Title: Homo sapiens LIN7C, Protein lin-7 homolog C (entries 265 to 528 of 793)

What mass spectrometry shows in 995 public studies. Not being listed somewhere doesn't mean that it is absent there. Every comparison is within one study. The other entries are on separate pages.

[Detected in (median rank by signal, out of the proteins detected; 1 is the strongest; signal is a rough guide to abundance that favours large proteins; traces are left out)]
  ovarian carcinoma — no. 1700 of 4400 (1 study)
  prefrontal cortex — no. 2400 of 8500 (1 study)
  DKFZ-BT40 cells — no. 2000 of 5600 (1 study)
  imBMEP-A cells — no. 1500 of 3500 (1 study)
  urothelial tumor cells — no. 1600 of 3700 (1 study)
  LP-1 cells — no. 2400 of 8100 (1 study)
  Capan-2 cells — no. 1800 of 4900 (1 study)
  neural stem cell spheroids — no. 1300 of 2600 (1 study)
  SU.86.86 cells — no. 2300 of 7900 (1 study)
  Purkinje cells — no. 1500 of 3400 (1 study)
  blood — no. 1500 of 3400 (1 study)
  lung adenocarcinoma cells — no. 2200 of 7100 (2 studies, 1400 to 3000)
  BLM cells — no. 2300 of 7700 (1 study)
  MDA-MB-436 cells — no. 1100 of 1600 (1 study)
  kidney tubular epithelial cells — no. 2500 of 9200 (1 study)
  H1944 cells — no. 1400 of 2700 (1 study)
  glioblastoma cells — no. 2200 of 6800 (4 studies, 930 to 2400)
  Expi293F cells — no. 1500 of 3400 (1 study)
  ACH-3P cells — no. 1400 of 2600 (1 study)
  hepatocytes — no. 1800 of 4500 (5 studies, 1600 to 2400)
  A549 cells (Homo sapiens with Severe acute respiratory syndrome coronavirus 2) — no. 2000 of 5500 (2 studies, 1700 to 2300)
  U2OS cells — no. 2000 of 5400 (17 studies, middle half 1500 to 3000)
  293T cells — no. 2000 of 5400 (2 studies, 1800 to 2200)
  astrocytes (Homo sapiens with Human immunodeficiency virus 1 with Severe acute respiratory syndrome coronavirus 2) — no. 2000 of 5600 (1 study)
  SCaBER cells — no. 2000 of 5400 (1 study)
  thrombus — no. 1300 of 2300 (1 study)
  HepaRG cells — no. 1300 of 2200 (2 studies, 1200 to 1400)
  NB1 cells — no. 2500 of 8300 (2 studies, 2400 to 2600)
  HGEK-16 gingival keratinocytes (Homo sapiens with Aggregatibacter aphrophilus with Aggregatibacter actinomycetemcomitans) — no. 1600 of 3300 (1 study)
  nasal epithelium ALI culture — no. 1800 of 4300 (1 study)
  pancreatic stroma — no. 2000 of 5300 (1 study)
  cortical organoids — no. 1900 of 4900 (4 studies, 1300 to 2300)
  stratum corneum — no. 1600 of 3500 (1 study)
  skin — no. 1900 of 4700 (5 studies, 1500 to 2100)
  A1847 cells — no. 1800 of 4400 (1 study)
  LPS141 cells — no. 2200 of 6600 (1 study)
  Huh7 cells — no. 2300 of 7300 (10 studies, middle half 1800 to 2700)
  urothelial tumoroids — no. 1700 of 3800 (1 study)
  myoblasts (Homo sapiens with Zika virus) — no. 1600 of 3300 (1 study)
  Ewing sarcoma cells — no. 2300 of 7300 (1 study)
  breast — no. 2200 of 6600 (2 studies, 1900 to 2500)
  prostate — no. 1400 of 2500 (3 studies, 1100 to 1500)
  myoblasts — no. 1600 of 3400 (1 study)
  hematopoietic stem cells — no. 1600 of 3500 (1 study)
  NCI-H1568 cells — no. 2300 of 7200 (1 study)
  KGN cells — no. 1800 of 4200 (2 studies, 1600 to 1900)
  PSN1 cells — no. 2600 of 8900 (1 study)
  Huh7 cells (Homo sapiens with SARS coronavirus) — no. 2200 of 6500 (1 study)
  SK-N-BE(2) cells (Homo sapiens with Human alphaherpesvirus 3) — no. 2100 of 5600 (1 study)
  A549 cells — no. 2200 of 6300 (25 studies, middle half 1800 to 2800)
  podocytes — no. 1500 of 2900 (1 study)
  HBLAK cells — no. 1400 of 2400 (1 study)
  RH36 cells — no. 1800 of 4300 (1 study)
  giant cell tumor of bone cells — no. 2300 of 7000 (1 study)
  SW480 and SW620 cells — no. 1700 of 3700 (1 study)
  nasal epithelium ALI culture (Homo sapiens with Severe acute respiratory syndrome coronavirus 2) — no. 1800 of 4300 (1 study)
  OPM-2 cells — no. 2500 of 8100 (1 study)
  bone marrow mesenchymal stromal cells — no. 1900 of 4800 (2 studies, 1900 to 2000)
  LNCaP AI cells — no. 2300 of 6700 (1 study)
  osteosarcoma cells — no. 2400 of 7100 (1 study)
  skin fibroblasts — no. 2000 of 5000 (4 studies, 1700 to 2700)
  SUIT-2 cells — no. 1400 of 2500 (1 study)
  keratinocytes — no. 1800 of 4100 (6 studies, 1100 to 2200)
  T-REx-293 cells — no. 2400 of 7100 (2 studies, 2000 to 2700)
  Hep3B2.1-7 cells — no. 2300 of 6600 (1 study)
  HAP1 cells — no. 2400 of 7100 (8 studies, middle half 2100 to 3400)
  astrocytes (Homo sapiens with Severe acute respiratory syndrome coronavirus 2) — no. 2100 of 5600 (1 study)
  infrarenal aorta — no. 1400 of 2300 (1 study)
  MCF10A cells — no. 2000 of 4900 (8 studies, middle half 1600 to 2300)
  LNCaP-abl cells — no. 1200 of 1900 (1 study)
  iPSC-derived cardiomyocyte differentiation culture — no. 1900 of 4400 (1 study)
  liver endothelial cells — no. 2600 of 8400 (1 study)
  HFF-1 cells — no. 2100 of 5400 (3 studies, 2000 to 4000)
  KM12 cells — no. 2300 of 6700 (1 study)
  patient-derived tumoroids — no. 2300 of 6600 (1 study)
  iPS cells — no. 2400 of 7100 (2 studies, 1900 to 2900)
  SW1990 cells — no. 2400 of 7000 (1 study)
  LNCaP cells — no. 2300 of 6100 (6 studies, 1500 to 2700)
  SK-HEP-1 cells — no. 1700 of 3600 (1 study)
  telencephalic organoids — no. 2200 of 5900 (1 study)
  HPAF-II cells — no. 1800 of 3800 (2 studies, 1500 to 2100)
  neurons — no. 2200 of 5800 (1 study)
  coronary artery endothelial cells — no. 2000 of 4800 (2 studies, 1700 to 2300)
  prostate cancer organoids — no. 2400 of 7100 (1 study)
  MDA-MB-231 cells — no. 1900 of 4500 (29 studies, middle half 1500 to 2300)
  colorectal tumor — no. 1800 of 4000 (5 studies, 1500 to 2700)
  DKFZ-BT66 cells — no. 2200 of 5700 (1 study)
  HPDE cells — no. 1500 of 2500 (1 study)
  MIA PaCa-2 cells — no. 2100 of 5200 (9 studies, middle half 2000 to 2500)
  HBEC3-KT cells — no. 2000 of 4600 (1 study)
  DAOY cells — no. 2300 of 5900 (2 studies, 2100 to 2400)
  HT-1080 cells — no. 2400 of 6600 (4 studies, 1100 to 2900)
  IMR-90 cells — no. 2600 of 7500 (1 study)
  double-positive cells — no. 2200 of 5800 (1 study)
  endometrium — no. 1900 of 4000 (1 study)
  Huh-7 Lunet cells — no. 1500 of 2700 (1 study)
  kidney organoids — no. 1800 of 3800 (2 studies, 1800 to 1900)
  Ishikawa cells — no. 2200 of 5400 (2 studies)
  RPE1 cells — no. 2000 of 4600 (3 studies, 990 to 3300)
  N/TERT keratinocytes — no. 2000 of 4700 (1 study)
  BT40 cells — no. 2000 of 4600 (1 study)
  OECM-1 cells — no. 2500 of 6700 (1 study)
  H9 embryonic stem cells — no. 2000 of 4600 (1 study)
  SUM159PT cells — no. 2300 of 6000 (4 studies, 1500 to 2600)
  COR-L24 cells — no. 2800 of 8500 (1 study)
  cardiac fibroblasts — no. 1900 of 3900 (1 study)
  U-87 MG cells — no. 2600 of 7400 (3 studies, 950 to 4000)
  dental pulp stem cells — no. 2000 of 4400 (1 study)
  Jurkat cells — no. 2500 of 6700 (12 studies, middle half 1800 to 2800)
  A-498 cells — no. 2600 of 7400 (1 study)
  BT-474 cells — no. 2700 of 8000 (2 studies, 2100 to 3300)
  AC16 cells (Homo sapiens with Severe acute respiratory syndrome coronavirus 2) — no. 2000 of 4400 (1 study)
  breast tumor — no. 2100 of 4600 (5 studies, 1300 to 2200)
  HGEK-16 gingival keratinocytes (Homo sapiens with Aggregatibacter aphrophilus) — no. 1800 of 3300 (1 study)
  cholangiocytes — no. 2600 of 7500 (1 study)
  cardiac endothelial cells — no. 2800 of 8400 (1 study)
  NCI-H2030 cells — no. 2400 of 6200 (1 study)
  left atrium — no. 2200 of 5300 (1 study)
  22Rv1 cells — no. 2200 of 5100 (8 studies, middle half 1300 to 2700)
  Flp-In T-REx 293 cells — no. 2800 of 8300 (1 study)
  HSMM-C3 cells — no. 2000 of 4100 (1 study)
  primary hepatocytes — no. 2300 of 5400 (2 studies, 2000 to 2600)
  HFF-1 cells (Homo sapiens with Human betaherpesvirus 5) — no. 2200 of 5100 (1 study)
  OE33 cells — no. 2300 of 5500 (1 study)
  glioblastoma stem cells — no. 1800 of 3400 (1 study)
  RD cells — no. 2700 of 7700 (2 studies, 1800 to 3700)
  thyroid — no. 1500 of 2200 (1 study)
  Ramos cells — no. 2300 of 5500 (4 studies, 1500 to 2600)
  SF188 cells — no. 1600 of 2800 (1 study)
  epithelial cells — no. 1700 of 2900 (1 study)
  SNU-C5 cells (Homo sapiens with Escherichia coli) — no. 3000 of 9100 (1 study)
  A375 cells — no. 2500 of 6200 (10 studies, middle half 2100 to 2700)
  SK-N-SH cells — no. 1800 of 3300 (1 study)
  HGEK-16 gingival keratinocytes — no. 1700 of 3100 (1 study)
  sperm — no. 2600 of 6800 (2 studies, 1600 to 3600)
  placenta — no. 1600 of 2500 (1 study)
  epidermis of skin equivalent — no. 1900 of 3700 (1 study)
  colon mucosa — no. 1800 of 3300 (3 studies, 1400 to 1900)
  MKN cells — no. 1500 of 2200 (1 study)
  lymphoma cell lines — no. 3000 of 9100 (1 study)
  exocrine pancreas parenchyma — no. 1600 of 2500 (1 study)
  interventricular septum — no. 2300 of 5400 (1 study)
  pelvis — no. 2300 of 5400 (1 study)
  liver sinusoidal endothelial cells — no. 2600 of 6800 (1 study)
  aortic endothelial cells — no. 2900 of 8600 (1 study)
  anus — no. 1600 of 2600 (1 study)
  AC16 cells — no. 2600 of 6500 (2 studies, 2400 to 2700)
  HT-29 cells — no. 2900 of 8300 (4 studies, 1900 to 3800)
  A549 cells (Homo sapiens with Human adenovirus C serotype 5) — no. 2400 of 5600 (1 study)
  lung endothelial cells — no. 2900 of 8500 (1 study)
  AsPC-1 cells — no. 2000 of 4000 (3 studies, 1100 to 4400)
  SK-MEL-147 cells — no. 2900 of 8000 (1 study)
  glioma stem cells — no. 2700 of 7000 (3 studies, 2000 to 3700)
  WaGa cells (Homo sapiens with Merkel cell polyomavirus) — no. 2100 of 4200 (1 study)
  pelvis bone marrow — no. 2400 of 5500 (1 study)
  luminal progenitor cells — no. 2500 of 5800 (1 study)
  iPSC-derived neural cells — no. 2900 of 8300 (1 study)
  blood outgrowth endothelial cells — no. 2900 of 8300 (1 study)
  CFPAC-1 cells — no. 1500 of 2300 (1 study)
  GAMG cells — no. 2700 of 7000 (2 studies, 1900 to 3500)
  HK-2 cells (Homo sapiens with Severe acute respiratory syndrome coronavirus 2) — no. 2100 of 4300 (1 study)
  HGEK-16 gingival keratinocytes (Homo sapiens with Aggregatibacter actinomycetemcomitans) — no. 1900 of 3300 (1 study)
  tear fluid — no. 1800 of 3100 (3 studies, 1600 to 2000)
  mammary xenograft tumor (Homo sapiens with Mus musculus) — no. 2900 of 8100 (1 study)
  VCaP cells — no. 2600 of 6300 (2 studies, 2400 to 2800)
  RKO cells — no. 2600 of 6100 (6 studies, 1600 to 3800)
  OCI-AML3 cells — no. 2400 of 5200 (2 studies, 1800 to 2900)
  patient-derived glioblastoma cells — no. 2100 of 4100 (1 study)
  RPMI-8226 cells — no. 2600 of 6200 (2 studies, 2200 to 3000)
  SNU-C5 cells — no. 2900 of 8000 (1 study)
  stem cell-derived cardiomyocyte aggregates — no. 2100 of 4000 (1 study)
  hTERT RPE-1 cells — no. 2900 of 7800 (2 studies, 2100 to 3700)
  fibroblasts (Homo sapiens with human cytomegalovirus) — no. 2700 of 6600 (1 study)
  A549-hACE2 cells (Homo sapiens with Severe acute respiratory syndrome coronavirus 2) — no. 2700 of 6700 (1 study)
  A549-hACE2 cells — no. 2700 of 6700 (1 study)
  WM239A cells — no. 2800 of 7200 (1 study)
  differentiated neural progenitor cells — no. 2600 of 5900 (1 study)
  A375R cells — no. 2500 of 5600 (1 study)
  MelJuSo cells — no. 2400 of 5000 (2 studies, 2300 to 2400)
  C3A cells — no. 2000 of 3400 (1 study)
  CuFi-5 cells — no. 2000 of 3700 (1 study)
  HepG2 cells — no. 2700 of 6400 (18 studies, middle half 2100 to 3400)
  MDA-MB-468 cells — no. 2500 of 5400 (4 studies, 1400 to 3200)
  liver spheroids — no. 2600 of 5900 (1 study)
  oral squamous cell carcinoma — no. 2300 of 4600 (1 study)
  SNU-423 cells — no. 2700 of 6600 (1 study)
  GP2d cells — no. 2700 of 6200 (1 study)
  liver — no. 2400 of 4900 (15 studies, middle half 1900 to 2800)
  amniotic fluid cells — no. 1800 of 2700 (1 study)
  CD4+ T cells — no. 3000 of 7700 (2 studies, 2200 to 3800)
  hepatocyte spheroids — no. 1900 of 3100 (1 study)
  kidney endothelial cells — no. 3200 of 8500 (1 study)
  SeAx cells — no. 2000 of 3500 (1 study)
  visceral adipose tissue — no. 1700 of 2500 (1 study)
  BT-549 cells — no. 2900 of 7000 (3 studies, 2100 to 4200)
  colon submucosa/wall — no. 1900 of 3000 (1 study)
  lung tumor — no. 2400 of 4700 (5 studies, 1900 to 3000)
  HPNE cells — no. 2400 of 4900 (1 study)
  U1 cells (Homo sapiens with Human immunodeficiency virus 1) — no. 2800 of 6400 (1 study)
  pericytes (Homo sapiens with Severe acute respiratory syndrome coronavirus 2) — no. 2800 of 6500 (1 study)
  naive pluripotent stem cells — no. 2300 of 4300 (1 study)
  bile duct — no. 2400 of 4600 (1 study)
  RPTEC/TERT1 cells — no. 2200 of 4000 (1 study)
  neural stem cells — no. 3200 of 8400 (2 studies, 2800 to 3700)
  pancreatic stellate cells — no. 2300 of 4200 (1 study)
  OMM2.3 cells — no. 2000 of 3300 (1 study)
  HaCaT cells (Homo sapiens with Human alphaherpesvirus 1) — no. 2700 of 5800 (1 study)
  pancreatic cancer cells — no. 2800 of 6300 (3 studies, 1800 to 2900)
  brain microvascular endothelial cells — no. 2500 of 5100 (4 studies, 2400 to 2800)
  K562 cells — no. 3000 of 6900 (16 studies, middle half 2300 to 3600)
  Hs 766T cells — no. 1900 of 2700 (1 study)
  T-ALL cells — no. 3100 of 7500 (1 study)
  thoracic aorta — no. 2900 of 6800 (1 study)
  A549 cells (Homo sapiens with Simian adenovirus Y25 with Severe acute respiratory syndrome coronavirus 2) — no. 2900 of 6400 (1 study)
  SET-2 cells — no. 2700 of 5900 (1 study)
  brain endothelial cells — no. 3300 of 8500 (1 study)
  451Lu cells — no. 2300 of 4000 (1 study)
  SK-N-SH cells (Homo sapiens with Japanese encephalitis virus) — no. 2000 of 3200 (1 study)
  A431/CCKBR cells — no. 2100 of 3500 (1 study)
  pericytes (Homo sapiens with Human immunodeficiency virus 1 with Severe acute respiratory syndrome coronavirus 2) — no. 2900 of 6500 (1 study)
  UM-UC-3 cells — no. 2300 of 4100 (2 studies, 2100 to 2500)
  urinary bladder — no. 2400 of 4600 (1 study)
  mobilized peripheral blood CD34+ cells — no. 3300 of 8300 (1 study)
  osteoblasts — no. 3000 of 7100 (1 study)
  SK-N-SH cells (Homo sapiens with West Nile virus) — no. 2100 of 3200 (1 study)
  ovarian clear cell carcinoma cells — no. 2800 of 6100 (1 study)
  OCI-Ly1 cells — no. 3200 of 7900 (1 study)
  middle temporal gyrus — no. 2100 of 3200 (1 study)
  tumor pericytes — no. 2700 of 5600 (1 study)
  bone marrow stromal stem cells — no. 2200 of 3700 (1 study)
  pluripotent stem cell-derived neurons — no. 2300 of 4100 (1 study)
  KG-1a cells — no. 2800 of 6000 (1 study)
  endothelial colony forming cells — no. 3400 of 8300 (1 study)
  premotor cortex — no. 2200 of 3700 (1 study)
  retinal pigment epithelium — no. 3100 of 7100 (1 study)
  MO3.13 cells — no. 2100 of 3100 (1 study)
  vertebra — no. 2800 of 5700 (1 study)
  sensorimotor cortex — no. 2100 of 3200 (1 study)
  cervical squamous cell carcinoma cells — no. 3000 of 6300 (1 study)
  brown adipocytes — no. 2100 of 3100 (1 study)
  Burkitt lymphoma tumor — no. 2600 of 4900 (1 study)
  embryoid bodies — no. 3200 of 7200 (1 study)
  neuroblastoma cells — no. 2300 of 3800 (1 study)
  Huh7 cells (Homo sapiens with MERS coronavirus) — no. 3100 of 6900 (1 study)
  MEG-01 cells — no. 3200 of 7300 (2 studies, 2900 to 3500)
  HCCLM3 cells — no. 2900 of 5800 (1 study)
  fibroblasts — no. 3100 of 6800 (5 studies, 2000 to 4600)
  femoral artery — no. 2300 of 3600 (1 study)
  MM.1S cells — no. 2900 of 5600 (8 studies, middle half 2400 to 3500)
  T cells — no. 2400 of 4000 (3 studies, 1800 to 3000)
  143B cells — no. 2600 of 4500 (1 study)
  kidney tubulointerstitium — no. 3200 of 6800 (1 study)
  left ventricle — no. 3000 of 6100 (2 studies, 2400 to 3700)
  bone marrow mesenchymal stem cells — no. 2900 of 5500 (2 studies, 2700 to 3000)
  head and neck squamous cell carcinoma tumor — no. 3700 of 9200 (1 study)
  aortic valve — no. 2400 of 3800 (1 study)
  GSC456 glioblastoma stem cells — no. 3300 of 7000 (1 study)
  U937 cells — no. 3100 of 6100 (4 studies, 2700 to 3600)
  mesenchymal stem cells — no. 3100 of 6300 (3 studies, 1500 to 3800)
  right atrium — no. 2900 of 5200 (2 studies, 2100 to 3600)
  MV4-11 cells — no. 3600 of 8400 (2 studies)
  placenta barrier model — no. 3300 of 7000 (1 study)
  RERF-LC-KJ cells — no. 2300 of 3300 (1 study)
  A549-ACE2 cells — no. 3000 of 5700 (3 studies, 1700 to 3400)